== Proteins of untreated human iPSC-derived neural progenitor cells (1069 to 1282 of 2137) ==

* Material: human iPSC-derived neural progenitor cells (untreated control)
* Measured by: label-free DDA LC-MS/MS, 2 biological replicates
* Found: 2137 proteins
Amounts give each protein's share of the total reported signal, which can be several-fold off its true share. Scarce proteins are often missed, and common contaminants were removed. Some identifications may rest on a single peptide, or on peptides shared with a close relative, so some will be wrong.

* ProteinCenter:sp_canonical[131], Q14166 Tubulin--tyrosine ligase-like protein 12  82 ppm
* MLEC, Malectin  82 ppm
* TRIO, Non-specific serine/threonine protein kinase  82 ppm
* ProteinCenter:sp_canonical[203], Q6YHK3 CD109 antigen  82 ppm
* JUP, Junction plakoglobin  82 ppm
* SEPSECS, O-phosphoseryl-tRNA(Sec) selenium transferase  81 ppm
* Q2TNB3, Cell migration-inducing protein 22  81 ppm
* ProteinCenter:sp_canonical[209], Q08378 Golgin subfamily A member 3  81 ppm
* B4DIX0, cDNA FLJ50778, highly similar to Protein flightless-1 homolog  81 ppm
* QTRT1, Queuine tRNA-ribosyltransferase catalytic subunit 1  81 ppm
* B2RA91, cDNA, FLJ94773, highly similar to Homo sapiens splicing factor, arginine/serine-rich 2, interacting protein (SFRS2IP), mRNA  81 ppm
* ProteinCenter:sp_canonical[614], P55010 Eukaryotic translation initiation factor 5  81 ppm
* DNAJC2, DNAJC2 protein  81 ppm
* ProteinCenter:sp_canonical[627], Q4VC31 Protein MIX23  80 ppm
* WDR1, WD repeat domain 1, isoform CRA_a  80 ppm
* ProteinCenter:sp_canonical[102], P55884 Eukaryotic translation initiation factor 3 subunit B  80 ppm
* ProteinCenter:sp_canonical[708], Q9NTX5 Ethylmalonyl-CoA decarboxylase  80 ppm
* ProteinCenter:sp_canonical[600], Q9ULC4 Malignant T-cell-amplified sequence 1  80 ppm
* B4DU91, cDNA FLJ55368, highly similar to Epsin-1  80 ppm
* ProteinCenter:sp_canonical[654], A1X283 SH3 and PX domain-containing protein 2B  80 ppm
* SFRS15, Splicing factor, arginine/serine-rich 15  79 ppm
* RNF40, E3 ubiquitin protein ligase  79 ppm
* ProteinCenter:sp_canonical[630], Q8IYS2 Uncharacterized protein KIAA2013  79 ppm
* GALNT2, Polypeptide N-acetylgalactosaminyltransferase  79 ppm
* ProteinCenter:sp_canonical[601], Q14232 Translation initiation factor eIF-2B subunit alpha  79 ppm
* ProteinCenter:sp_canonical[322], P23526 Adenosylhomocysteinase  79 ppm
* GTF2E2, Transcription initiation factor IIE subunit beta  79 ppm
* A8K7T4, cDNA FLJ75774, highly similar to Homo sapiens lectin, mannose-binding 2 (LMAN2), mRNA  79 ppm
* TJP1, Tight junction protein ZO-1  79 ppm
* PLCG1, Phosphoinositide phospholipase C  78 ppm
* ANKHD1, Ankyrin repeat and KH domain-containing protein 1  78 ppm
* ProteinCenter:sp_canonical[299], Q5IJ48 Protein crumbs homolog 2  77 ppm
* ProteinCenter:sp_canonical[381], O94760 N(G),N(G)-dimethylarginine dimethylaminohydrolase 1  77 ppm
* NUP153, Nucleoporin 153kDa, isoform CRA_a  77 ppm
* ProteinCenter:sp_canonical[417], O15240 Neurosecretory protein VGF  77 ppm
* B2RAY1, cDNA, FLJ95184, highly similar to Homo sapiens signal transducing adaptor molecule (SH3 domain and ITAM motif) 1 (STAM), mRNA  77 ppm
* Q53HG2, Complex I-49kD  77 ppm
* SDCBP, Syndecan binding protein (Syntenin), isoform CRA_a  77 ppm
* GNAS, Guanine nucleotide-binding protein G(s) subunit alpha isoforms short  77 ppm
* B2R673, Dihydrolipoamide acetyltransferase component of pyruvate dehydrogenase complex  77 ppm
* ProteinCenter:sp_canonical[595], O75391 Sperm-associated antigen 7  77 ppm
* A8K594, cDNA FLJ77256, highly similar to Homo sapiens SH3-domain binding protein 4 (SH3BP4), mRNA  76 ppm
* CYFIP1, Cytoplasmic FMR1 interacting protein 1 isoform A  76 ppm
* ProteinCenter:sp_canonical[380], P17858 ATP-dependent 6-phosphofructokinase, liver type  76 ppm
* B4DLT2, cDNA FLJ56637, highly similar to Nuclear pore complex protein Nup155  76 ppm
* RSL1D1, RSL1D1 protein  76 ppm
* ProteinCenter:sp_canonical[494], Q13268 Dehydrogenase/reductase SDR family member 2, mitochondrial  76 ppm
* ProteinCenter:sp_canonical[333], Q9UJY5 ADP-ribosylation factor-binding protein GGA1  76 ppm
* ProteinCenter:sp_canonical[712], Q9NZ53 Podocalyxin-like protein 2  76 ppm
* NUP37, Nucleoporin Nup37  75 ppm
* ProteinCenter:sp_canonical[165], Q07954 Prolow-density lipoprotein receptor-related protein 1  75 ppm
* RPL30, 60S ribosomal protein L30  75 ppm
* POLR2B, DNA-directed RNA polymerase subunit beta  75 ppm
* EMD, Emerin  74 ppm
* B1APJ0, cDNA FLJ57459, highly similar to Mitochondrial import inner membrane translocase subunit Tim23  74 ppm
* B2R6H7, cDNA, FLJ92955, highly similar to Homo sapiens transportin-SR (TRN-SR), mRNA  74 ppm
* A8QI98, Exosome complex exonuclease RRP44  74 ppm
* ProteinCenter:sp_canonical[393], Q15181 Inorganic pyrophosphatase  74 ppm
* DKFZp686D10173, DNA-directed RNA polymerase subunit beta  74 ppm
* PBX1, Pre-B-cell leukemia transcription factor 1  74 ppm
* ProteinCenter:sp_canonical[604], Q96HQ2 CDKN2AIP N-terminal-like protein  73 ppm
* G6PD, Glucose-6-phosphate 1-dehydrogenase  73 ppm
* ProteinCenter:sp_canonical[409], Q96PU8 KH domain-containing RNA-binding protein QKI  72 ppm
* TRIP6i1, Thyroid hormone receptor interacting protein 6 isoform 1  72 ppm
* TBCE, Tubulin-folding cofactor E  72 ppm
* ProteinCenter:sp_canonical[264], P35244 Replication protein A 14 kDa subunit  71 ppm
* B4DJQ8, Cathepsin C  71 ppm
* BUB3, Mitotic checkpoint protein BUB3  71 ppm
* A0A1U9XBE0, Mediator of DNA damage checkpoint protein 1  71 ppm
* ProteinCenter:sp_canonical[631], Q9NW64 Pre-mRNA-splicing factor RBM22  70 ppm
* SPAST, Spastin  70 ppm
* COPS2, COP9 signalosome complex subunit 2  70 ppm
* GFM2, Ribosome-releasing factor 2, mitochondrial  70 ppm
* CYP51A1, Lanosterol 14-alpha demethylase  70 ppm
* A8K962, cDNA FLJ77827, highly similar to Human upstream binding factor (hUBF)  70 ppm
* ProteinCenter:sp_canonical[357], Q99567 Nuclear pore complex protein Nup88  70 ppm
* SFRS14, Splicing factor, arginine/serine-rich 14, isoform CRA_a  69 ppm
* B4DT57, cDNA FLJ61383, highly similar to Serine/threonine-protein kinase 24  69 ppm
* A8K6V6, N-acetylglucosamine-6-sulfatase  69 ppm
* ProteinCenter:sp_canonical[330], Q96F86 Enhancer of mRNA-decapping protein 3  69 ppm
* ProteinCenter:sp_canonical[296], Q14566 DNA replication licensing factor MCM6  69 ppm
* ProteinCenter:sp_canonical[287], Q6WKZ4 Rab11 family-interacting protein 1  69 ppm
* LSM12, Protein LSM12 homolog  69 ppm
* ProteinCenter:sp_canonical[526], Q9BV86 N-terminal Xaa-Pro-Lys N-methyltransferase 1  68 ppm
* HMGB1, High mobility group protein B1  68 ppm
* B3KNQ9, cDNA FLJ30200 fis, clone BRACE2001455, highly similar to HEAT SHOCK FACTOR PROTEIN 1  68 ppm
* EMC10, ER membrane protein complex subunit 10  68 ppm
* ProteinCenter:sp_canonical[655], P98179 RNA-binding protein 3  68 ppm
* ProteinCenter:sp_canonical[534], Q01780 Exosome component 10  68 ppm
* ProteinCenter:sp_canonical[666], P19784 Casein kinase II subunit alpha'  68 ppm
* Q8WZ56, Serine/threonine-protein phosphatase  68 ppm
* STAU1, Double-stranded RNA-binding protein Staufen homolog 1  67 ppm
* SPATA5, ATPase family protein 2 homolog  67 ppm
* A8K4T6, 26S proteasome non-ATPase regulatory subunit 5  67 ppm
* B7Z5J7, Vesicle-fusing ATPase  67 ppm
* RDH13, Retinol dehydrogenase 13  67 ppm
* ProteinCenter:sp_canonical[216], Q9UNS2 COP9 signalosome complex subunit 3  67 ppm
* ProteinCenter:sp_canonical[475], Q96MW5 Conserved oligomeric Golgi complex subunit 8  67 ppm
* ATP1B3, Sodium/potassium-transporting ATPase subunit beta  67 ppm
* NNT, Proton-translocating NAD(P)(+) transhydrogenase  67 ppm
* FARP1, FERM, ARHGEF and pleckstrin domain-containing protein 1  67 ppm
* ATP2C1, Calcium-transporting ATPase  66 ppm
* ZFR, Zinc finger RNA binding protein  66 ppm
* ALDH1B1, Aldehyde dehydrogenase X, mitochondrial  66 ppm
* ProteinCenter:sp_canonical[291], Q8TAT6 Nuclear protein localization protein 4 homolog  66 ppm
* EHD1, EH domain-containing protein 1  66 ppm
* C12orf43, Protein CUSTOS  66 ppm
* RBP1, Retinol-binding protein 1  66 ppm
* Q53GX4, Peptidylprolyl isomerase  66 ppm
* SP3, Transcription factor Sp3  65 ppm
* ATG16L1, ATG16L1 protein  65 ppm
* ProteinCenter:sp_canonical[167], Q14692 Ribosome biogenesis protein BMS1 homolog  65 ppm
* A8K940, cDNA FLJ77630, highly similar to Homo sapiens BPY2 interacting protein 1, mRNA  65 ppm
* HSD17B12, Hydroxysteroid (17-beta) dehydrogenase 12, isoform CRA_a  65 ppm
* B4DXD8, cDNA FLJ51369, highly similar to DNA repair endonuclease XPF  65 ppm
* ProteinCenter:sp_canonical[197], Q9NU22 Midasin  64 ppm
* ProteinCenter:sp_canonical[516], Q9UBW7 Zinc finger MYM-type protein 2  64 ppm
* B4DST5, cDNA FLJ58078, highly similar to Tyrosine-protein phosphatase non-receptortype 23  64 ppm
* ProteinCenter:sp_canonical[128], Q92878 DNA repair protein RAD50  64 ppm
* ProteinCenter:sp_canonical[384], Q8NDH3 Probable aminopeptidase NPEPL1  64 ppm
* B4DDP8, cDNA FLJ55953, highly similar to ADP-dependent glucokinase  64 ppm
* ProteinCenter:sp_canonical[506], Q9NYK5 39S ribosomal protein L39, mitochondrial  64 ppm
* DKFZp779L0468, cAMP-dependent protein kinase type I-alpha regulatory subunit  64 ppm
* C5orf51, UPF0600 protein C5orf51  64 ppm
* ProteinCenter:sp_canonical[376], Q14694 Ubiquitin carboxyl-terminal hydrolase 10  64 ppm
* LARS2, Leucine--tRNA ligase  64 ppm
* LOC102724159, Uncharacterized protein  63 ppm
* ProteinCenter:sp_canonical[669], Q9BV44 tRNA (guanine(6)-N2)-methyltransferase THUMP3  63 ppm
* ProteinCenter:sp_canonical[395], Q9Y4W2 Ribosomal biogenesis protein LAS1L  63 ppm
* ProteinCenter:sp_canonical[507], Q8IVL6 Prolyl 3-hydroxylase 3  63 ppm
* PSMD10, 26S proteasome non-ATPase regulatory subunit 10  63 ppm
* ProteinCenter:sp_canonical[660], Q8WXX5 DnaJ homolog subfamily C member 9  63 ppm
* A8K894, cDNA FLJ77927  63 ppm
* EPHX1, Epoxide hydratase  62 ppm
* Q53GC7, F-actin-capping protein subunit alpha  62 ppm
* B7Z8M7, cDNA FLJ57768, highly similar to Ras-related protein Rab-1A  62 ppm
* ProteinCenter:sp_canonical[625], Q9H488 GDP-fucose protein O-fucosyltransferase 1  62 ppm
* ProteinCenter:sp_canonical[606], Q8TD16 Protein bicaudal D homolog 2  62 ppm
* ProteinCenter:sp_canonical[492], P25325 3-mercaptopyruvate sulfurtransferase  62 ppm
* CACNA2D1, Dihydropyridine receptor alpha 2 subunit  62 ppm
* ProteinCenter:sp_canonical[525], Q5T1M5 FK506-binding protein 15  62 ppm
* ProteinCenter:sp_canonical[755], P56589 Peroxisomal biogenesis factor 3  62 ppm
* ProteinCenter:sp_canonical[370], Q9P0K7 Ankycorbin  62 ppm
* Q53HF6, Actin-related protein 10  62 ppm
* ProteinCenter:sp_canonical[486], Q9H0C8 Integrin-linked kinase-associated serine/threonine phosphatase 2C  62 ppm
* ProteinCenter:sp_canonical[282], P61221 ATP-binding cassette sub-family E member 1  61 ppm
* PYGL, Alpha-1,4 glucan phosphorylase  61 ppm
* ProteinCenter:sp_canonical[649], Q9H444 Charged multivesicular body protein 4b  61 ppm
* ADD2, ADD2 protein  61 ppm
* ProteinCenter:sp_canonical[400], P36405 ADP-ribosylation factor-like protein 3  61 ppm
* ProteinCenter:sp_canonical[286], P35611 Alpha-adducin  61 ppm
* ProteinCenter:sp_canonical[372], Q08257 Quinone oxidoreductase  61 ppm
* B7ZA24, Signal transducer and activator of transcription  61 ppm
* SEC23A, Protein transport protein SEC23  61 ppm
* QRSL1, Glutamyl-tRNA(Gln) amidotransferase subunit A, mitochondrial  61 ppm
* AGRN, Agrin  61 ppm
* ProteinCenter:sp_canonical[521], Q9UKD2 mRNA turnover protein 4 homolog  61 ppm
* ProteinCenter:sp_canonical[697], Q9GZZ9 Ubiquitin-like modifier-activating enzyme 5  60 ppm
* FERMT2, Fermitin family homolog 2  60 ppm
* B2R856, Acyl-coenzyme A oxidase  60 ppm
* UNC84A, UNC84A protein  60 ppm
* ProteinCenter:sp_canonical[513], O15269 Serine palmitoyltransferase 1  60 ppm
* FLAD1, FAD synthase  60 ppm
* NOP56, Nucleolar protein 56  60 ppm
* MCU, Calcium uniporter protein  60 ppm
* SBDS, Ribosome maturation protein SBDS  59 ppm
* RPL7, 60S ribosomal protein L7  59 ppm
* HEL-S-274, Annexin  59 ppm
* A8K9B2, cDNA FLJ76725, highly similar to Homo sapiens L-2-hydroxyglutarate dehydrogenase (L2HGDH), mRNA  59 ppm
* ACSS3, Propionate--CoA ligase  59 ppm
* ProteinCenter:sp_canonical[277], Q8N3E9 1-phosphatidylinositol 4,5-bisphosphate phosphodiesterase delta-3  59 ppm
* B3KXZ2, cDNA FLJ46417 fis, clone THYMU3012402, highly similar to Importin alpha-1 subunit  59 ppm
* ProteinCenter:sp_canonical[615], Q8WXC6 COP9 signalosome complex subunit 9  59 ppm
* B7Z6S0, cDNA FLJ51322, highly similar to Phosducin-like protein 3  58 ppm
* ProteinCenter:sp_canonical[412], Q9NX62 Golgi-resident adenosine 3',5'-bisphosphate 3'-phosphatase  58 ppm
* USP4, Ubiquitin carboxyl-terminal hydrolase  58 ppm
* Q53FM7, Complex I-30kD  58 ppm
* Q53GB2, GATOR complex protein SEC13  58 ppm
* ProteinCenter:sp_canonical[387], Q96N67 Dedicator of cytokinesis protein 7  58 ppm
* ProteinCenter:sp_canonical[341], P21283 V-type proton ATPase subunit C 1  58 ppm
* LDAH, Lipid droplet-associated hydrolase  58 ppm
* LYPLA1, Acyl-protein thioesterase 1  58 ppm
* ProteinCenter:sp_canonical[211], Q93034 Cullin-5  58 ppm
* PPIL4, Peptidyl-prolyl cis-trans isomerase  58 ppm
* ProteinCenter:sp_canonical[391], Q9NQS1 Cell death regulator Aven  57 ppm
* SCARB2, Lysosome membrane protein 2  57 ppm
* UQCC2, Mitochondrial nucleoid factor 1  57 ppm
* ProteinCenter:sp_canonical[541], O75396 Vesicle-trafficking protein SEC22b  57 ppm
* ProteinCenter:sp_canonical[613], P85037 Forkhead box protein K1  57 ppm
* DKFZp686M19106, Uncharacterized protein DKFZp686M19106  57 ppm
* ProteinCenter:sp_canonical[540], Q9Y5K6 CD2-associated protein  56 ppm
* WDR36, WD repeat-containing protein 36  56 ppm
* ACP1, Acid phosphatase  56 ppm
* PDCD10, Programmed cell death protein 10  56 ppm
* B4DQ37, Sorting nexin-17  56 ppm
* PPM1F, PPM1F protein  56 ppm
* B4DNB9, AP-2 complex subunit mu  56 ppm
* SCLY, Selenocysteine lyase, isoform CRA_a  56 ppm
* MPDZ, Multiple PDZ domain protein  56 ppm
* B2R921, cDNA, FLJ94171, highly similar to Homo sapiens solute carrier family 25 (mitochondrial carrier  56 ppm
* ProteinCenter:sp_canonical[523], Q96D15 Reticulocalbin-3  56 ppm
* ECPAS, Proteasome adapter and scaffold protein ECM29  56 ppm
* ProteinCenter:sp_canonical[746], O15069 NAC-alpha domain-containing protein 1  55 ppm
* ProteinCenter:sp_canonical[176], Q15366 Poly(rC)-binding protein 2  55 ppm
* ProteinCenter:sp_canonical[398], O60832 H/ACA ribonucleoprotein complex subunit DKC1  55 ppm
* ATXN10, Ataxin-10  55 ppm
* SLC25A22, Solute carrier family 25 (Mitochondrial carrier: glutamate), member 22, isoform CRA_a  55 ppm
* TPM3, Tropomyosin alpha-3 chain  55 ppm
* ProteinCenter:sp_canonical[642], Q96AJ9 Vesicle transport through interaction with t-SNAREs homolog 1A  55 ppm
* ProteinCenter:sp_canonical[385], Q7Z434 Mitochondrial antiviral-signaling protein  55 ppm
* OGT, O-GlcNAc transferase subunit p110  55 ppm
* B7Z8E7, cDNA FLJ55400, highly similar to Protein OS-9  54 ppm
* ProteinCenter:sp_canonical[549], Q6NXE6 Armadillo repeat-containing protein 6  54 ppm
* EMC8, ER membrane protein complex subunit 8  54 ppm